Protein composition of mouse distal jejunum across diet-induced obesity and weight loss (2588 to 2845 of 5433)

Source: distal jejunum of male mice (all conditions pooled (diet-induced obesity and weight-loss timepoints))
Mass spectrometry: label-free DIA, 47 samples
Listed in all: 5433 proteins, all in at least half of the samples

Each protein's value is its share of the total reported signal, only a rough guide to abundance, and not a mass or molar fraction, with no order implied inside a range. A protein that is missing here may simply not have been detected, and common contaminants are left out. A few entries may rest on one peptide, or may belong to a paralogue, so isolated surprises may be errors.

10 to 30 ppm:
Gene,Name
Abcb10,"ATP-binding cassette sub-family B member 10, mitochondrial"
Abcb7,"Iron-sulfur clusters transporter ABCB7, mitochondrial"
Abcc3,ATP-binding cassette sub-family C member 3
Abcf3,ATP-binding cassette sub-family F member 3
Abhd10,"Palmitoyl-protein thioesterase ABHD10, mitochondrial"
Abhd2,Monoacylglycerol lipase ABHD2
Abraxas2,BRISC complex subunit Abraxas 2
Acads,"Short-chain specific acyl-CoA dehydrogenase, mitochondrial"
Acsl4,Long-chain-fatty-acid--CoA ligase 4
Afm,Afamin
Alpl,"Alkaline phosphatase, tissue-nonspecific isozyme"
Api5,Apoptosis inhibitor 5
Apool,MICOS complex subunit Mic27
Araf,Serine/threonine-protein kinase A-Raf
Arfgap2,ADP-ribosylation factor GTPase-activating protein 2
Asph,Aspartyl/asparaginyl beta-hydroxylase
Atp5pf,"ATP synthase peripheral stalk subunit F6, mitochondrial"
Atraid,All-trans retinoic acid-induced differentiation factor
Auh,"Methylglutaconyl-CoA hydratase, mitochondrial"
Bltp2,Bridge-like lipid transfer protein family member 2
Blvrb,Flavin reductase (NADPH)
Btbd1,BTB/POZ domain-containing protein 1
Cand1,Cullin-associated NEDD8-dissociated protein 1
Casp8,Caspase-8
Cd79b,B-cell antigen receptor complex-associated protein beta chain
Cdc73,Parafibromin
Cdh5,Cadherin-5
Cdkn2aipnl,CDKN2AIP N-terminal-like protein
Cert1,Ceramide transfer protein
Cgn,Cingulin
Chchd7,Coiled-coil-helix-coiled-coil-helix domain-containing protein 7
Chl1,Neural cell adhesion molecule L1-like protein
Cib1,Calcium and integrin-binding protein 1
Clec3b,Tetranectin
Clic4,Chloride intracellular channel protein 4
Clptm1,Putative lipid scramblase CLPTM1
Clptm1l,Lipid scramblase CLPTM1L
Cmtr1,Cap-specific mRNA (nucleoside-2'-O-)-methyltransferase 1
Cnnm4,Metal transporter CNNM4
Cnot1,CCR4-NOT transcription complex subunit 1
Cntn1,Contactin-1
Coq6,"Ubiquinone biosynthesis monooxygenase COQ6, mitochondrial"
Cox7c,"Cytochrome c oxidase subunit 7C, mitochondrial"
Csad,Cysteine sulfinic acid decarboxylase
Cse1l,Exportin-2
Cstf1,Cleavage stimulation factor subunit 1
Ctbp2,C-terminal-binding protein 2
Ctnnd1,Catenin delta-1
Ctsl,Procathepsin L
Cubn,Cubilin
Cul4b,Cullin-4B
Cuzd1,CUB and zona pellucida-like domain-containing protein 1
Cyb5r1,NADH-cytochrome b5 reductase 1
Cyb5r4,Cytochrome b5 reductase 4
Cybc1,Cytochrome b-245 chaperone 1
Cyp4v2,Cytochrome P450 4V2
Cyrib,CYFIP-related Rac1 interactor B
Dbr1,Lariat debranching enzyme
Dctd,Deoxycytidylate deaminase
Ddx46,Probable ATP-dependent RNA helicase DDX46
Deptor,DEP domain-containing mTOR-interacting protein
Dera,Deoxyribose-phosphate aldolase
Derl1,Derlin-1
Dguok,"Deoxyguanosine kinase, mitochondrial"
Dhcr24,Delta(24)-sterol reductase
Dnaaf10,Dynein axonemal assembly factor 10
Dnm2,Dynamin-2
Dxo,Decapping and exoribonuclease protein
Dync1li1,Cytoplasmic dynein 1 light intermediate chain 1
Ecm1,Extracellular matrix protein 1
Edc4,Enhancer of mRNA-decapping protein 4
Efemp2,EGF-containing fibulin-like extracellular matrix protein 2
Ehbp1l1,EH domain-binding protein 1-like protein 1
Ehd4,EH domain-containing protein 4
Ehhadh,Peroxisomal bifunctional enzyme
Eif2s3x,"Eukaryotic translation initiation factor 2 subunit 3, X-linked"
Eif3m,Eukaryotic translation initiation factor 3 subunit M
Enah,Protein enabled homolog
Enpp5,Ectonucleotide pyrophosphatase/phosphodiesterase family member 5
Exoc2,Exocyst complex component 2
F3,Tissue factor
Fahd2a,"Oxaloacetate tautomerase Fahd2a, mitochondrial"
Fbxo22,F-box only protein 22
Fbxo6,F-box only protein 6
Fcgr1,High affinity immunoglobulin gamma Fc receptor I
Fech,"Ferrochelatase, mitochondrial"
Fen1,Flap endonuclease 1
Fetub,Fetuin-B
Fhip2a,FHF complex subunit HOOK interacting protein 2A
Frk,Tyrosine-protein kinase FRK
Gale,UDP-glucose 4-epimerase
Gch1,GTP cyclohydrolase 1
Gclc,Glutamate--cysteine ligase catalytic subunit
Gna13,Guanine nucleotide-binding protein subunit alpha-13
Gnb4,Guanine nucleotide-binding protein subunit beta-4
Golga3,Golgin subfamily A member 3
Gpaa1,GPI-anchor transamidase component GPAA1
Gpd1l,Glycerol-3-phosphate dehydrogenase 1-like protein
Gpld1,Phosphatidylinositol-glycan-specific phospholipase D
Gstk1,Glutathione S-transferase kappa 1
H1-5,Histone H1.5
Hmgcs2,"Hydroxymethylglutaryl-CoA synthase, mitochondrial"
Hmox2,Heme oxygenase 2
Hnf4g,Hepatocyte nuclear factor 4-gamma
Hsd17b10,3-hydroxyacyl-CoA dehydrogenase type-2
Hsd17b8,(3R)-3-hydroxyacyl-CoA dehydrogenase
Hspb1,Heat shock protein beta-1
Htatip2,Protein HTATIP2
Iars1,"Isoleucine--tRNA ligase, cytoplasmic"
Icam2,Intercellular adhesion molecule 2
Igbp1,Immunoglobulin-binding protein 1
Igsf3,Immunoglobulin superfamily member 3
Immt,MICOS complex subunit Mic60
Ipo7,Importin-7
Itga4,Integrin alpha-4
Itgal,Integrin alpha-L
Itgb6,Integrin beta-6
Itih2,Inter-alpha-trypsin inhibitor heavy chain H2
Itpr3,"Inositol 1,4,5-trisphosphate-gated calcium channel ITPR3"
Kyat3,Kynurenine--oxoglutarate transaminase 3
Larp1,La-related protein 1
Lima1,LIM domain and actin-binding protein 1
Lipt1,"Lipoyl amidotransferase LIPT1, mitochondrial"
Llgl2,LLGL scribble cell polarity complex component 2
Lonp2,"Lon protease homolog 2, peroxisomal"
Ly75,Lymphocyte antigen 75
Mad2l1,Mitotic spindle assembly checkpoint protein MAD2A
Med23,Mediator of RNA polymerase II transcription subunit 23
Mib1,E3 ubiquitin-protein ligase MIB1
Mndal,Myeloid cell nuclear differentiation antigen-like protein
Mob1b/Mob1a,MOB kinase activator 1B
Mpo,Myeloperoxidase
Mre11,Double-strand break repair protein MRE11
Mrpl28,Large ribosomal subunit protein bL28m
Mrpl44,Large ribosomal subunit protein mL44
Mrps24,Small ribosomal subunit protein uS3m
Mrps35,Small ribosomal subunit protein mS35
Mtap,S-methyl-5'-thioadenosine phosphorylase
Mtrex,Exosome RNA helicase MTR4
Myorg,Myogenesis-regulating glycosidase
Naa50,N-alpha-acetyltransferase 50
Nadsyn1,Glutamine-dependent NAD(+) synthetase
Nat2,Arylamine N-acetyltransferase 2
Ncbp1,Nuclear cap-binding protein subunit 1
Ndufs4,"NADH dehydrogenase [ubiquinone] iron-sulfur protein 4, mitochondrial"
Nfia,Nuclear factor 1 A-type
Nt5c,"5'(3')-deoxyribonucleotidase, cytosolic type"
Nudt7,Peroxisomal coenzyme A diphosphatase NUDT7
Nup54,Nuclear pore complex protein Nup54
Oasl1,2'-5'-oligoadenylate synthase-like protein 1
Ola1,Obg-like ATPase 1
Oma1,"Metalloendopeptidase OMA1, mitochondrial"
Otub1,Ubiquitin thioesterase OTUB1
Oxsm,"3-oxoacyl-[acyl-carrier-protein] synthase, mitochondrial"
P01664,Ig kappa chain V-III region CBPC 101
Parp4,Protein mono-ADP-ribosyltransferase PARP4
Pcolce,Procollagen C-endopeptidase enhancer 1
Pdia5,Protein disulfide-isomerase A5
Pdk2,"[Pyruvate dehydrogenase (acetyl-transferring)] kinase isozyme 2, mitochondrial"
Pfdn5,Prefoldin subunit 5
Pfkm,"ATP-dependent 6-phosphofructokinase, muscle type"
Plcb1,"1-phosphatidylinositol 4,5-bisphosphate phosphodiesterase beta-1"
Pld1,Phospholipase D1
Pltp,Phospholipid transfer protein
Pmpca,Mitochondrial-processing peptidase subunit alpha
Pnpla6,Patatin-like phospholipase domain-containing protein 6
Polr2h,"DNA-directed RNA polymerases I, II, and III subunit RPABC3"
Ppan,Suppressor of SWI4 1 homolog
Ppic,Peptidyl-prolyl cis-trans isomerase C
Ppp1r12b,Protein phosphatase 1 regulatory subunit 12B
Preb,Guanine nucleotide-exchange factor SEC12
Prkg2,cGMP-dependent protein kinase 2
Prpf38a,Pre-mRNA-splicing factor 38A
Prph,Peripherin
Prps2,Ribose-phosphate pyrophosphokinase 2
Pten,"Phosphatidylinositol 3,4,5-trisphosphate 3-phosphatase and dual-specificity protein phosphatase PTEN"
Ptk2,Focal adhesion kinase 1
Ptprh,Receptor-type tyrosine-protein phosphatase H
Rab1b,Ras-related protein Rab-1B
Rab21,Ras-related protein Rab-21
Ranbp3,Ran-binding protein 3
Rasa4,Ras GTPase-activating protein 4
Rbm14,RNA-binding protein 14
Rbm17,Splicing factor 45
Rdh11,Retinol dehydrogenase 11
Reep3,Receptor expression-enhancing protein 3
Relch,RAB11-binding protein RELCH
Reps1,RalBP1-associated Eps domain-containing protein 1
Rheb,GTP-binding protein Rheb
Rhoa,Transforming protein RhoA
Rpa1,Replication protein A 70 kDa DNA-binding subunit
Rpe,Ribulose-phosphate 3-epimerase
S100a16,Protein S100-A16
Sap18,Histone deacetylase complex subunit SAP18
Sbds,Ribosome maturation protein SBDS
Sdf2l1,Stromal cell-derived factor 2-like protein 1
Sec13,Protein SEC13 homolog
Sec14l2,SEC14-like protein 2
Sec16a,Protein transport protein Sec16A
Sec31a,Protein transport protein Sec31A
Septin7,Septin-7
Serpina3n,Serine protease inhibitor A3N
Sf3b5,Splicing factor 3B subunit 5
Sgf29,SAGA-associated factor 29
Sidt2,SID1 transmembrane family member 2
Slc1a4,Neutral amino acid transporter A
Slc26a3,Chloride anion exchanger
Slc30a5,Proton-coupled zinc antiporter SLC30A5
Slc35a3,UDP-N-acetylglucosamine transporter
Slc43a2,Large neutral amino acids transporter small subunit 4
Slc8a1,Sodium/calcium exchanger 1
Slco2a1,Solute carrier organic anion transporter family member 2A1
Slmap,Sarcolemmal membrane-associated protein
Smarca5,SWI/SNF-related matrix-associated actin-dependent regulator of chromatin subfamily A member 5
Smtn,Smoothelin
Sntb2,Beta-2-syntrophin
Snx1,Sorting nexin-1
Soat1,Sterol O-acyltransferase 1
Spag9,C-Jun-amino-terminal kinase-interacting protein 4
Spint2,Kunitz-type protease inhibitor 2
Spryd4,SPRY domain-containing protein 4
Srpk2,SRSF protein kinase 2
Stat6,Signal transducer and transcription activator 6
Stk24,Serine/threonine-protein kinase 24
Stk39,STE20/SPS1-related proline-alanine-rich protein kinase
Sucla2,"Succinate--CoA ligase [ADP-forming] subunit beta, mitochondrial"
Sun2,SUN domain-containing protein 2
Supv3l1,"ATP-dependent RNA helicase SUPV3L1, mitochondrial"
Tars2,"Threonine--tRNA ligase, mitochondrial"
Tbc1d10b,TBC1 domain family member 10B
Tbl1xr1,F-box-like/WD repeat-containing protein TBL1XR1
Tcn2,Transcobalamin-2
Them4,Acyl-coenzyme A thioesterase THEM4
Thg1l,Probable tRNA(His) guanylyltransferase
Thnsl2,Threonine synthase-like 2
Timp3,Metalloproteinase inhibitor 3
Tm7sf3,Transmembrane 7 superfamily member 3
Tmcc1,Transmembrane and coiled-coil domains protein 1
Tmem126a,Transmembrane protein 126A
Tmem256,Transmembrane protein 256
Tmx4,Thioredoxin-related transmembrane protein 4
Tomm40l,Mitochondrial import receptor subunit TOM40B
Tor1aip2,Torsin-1A-interacting protein 2
Trex1,Three-prime repair exonuclease 1
Trpm4,Transient receptor potential cation channel subfamily M member 4
Tspan14,Tetraspanin-14
Tspan15,Tetraspanin-15
Txnrd3,Thioredoxin reductase 3
Uba6,Ubiquitin-like modifier-activating enzyme 6
Ube2k,Ubiquitin-conjugating enzyme E2 K
Ubl3,Ubiquitin-like protein 3
Uchl5,Ubiquitin carboxyl-terminal hydrolase isozyme L5
Ufsp2,Ufm1-specific protease 2
Vps13a,Intermembrane lipid transfer protein VPS13A
Vps16,Vacuolar protein sorting-associated protein 16 homolog
Vps41,Vacuolar protein sorting-associated protein 41 homolog
Wdr43,WD repeat-containing protein 43
Zc3hav1,Zinc finger CCCH-type antiviral protein 1